Title: STX6 – Syntaxin-6 in Gallus gallus

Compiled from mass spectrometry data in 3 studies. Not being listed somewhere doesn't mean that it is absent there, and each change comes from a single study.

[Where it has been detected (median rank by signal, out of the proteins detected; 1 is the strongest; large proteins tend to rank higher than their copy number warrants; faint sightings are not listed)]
- DF-1 cells (Gallus gallus with Infectious bursal disease virus) — rank 1500 of 2900 (1 study)
- brain — rank 2300 of 6300 (1 study)
- DF-1 cells — rank 1600 of 2800 (1 study)
- DT40 cells — rank 3400 of 6100 (1 study)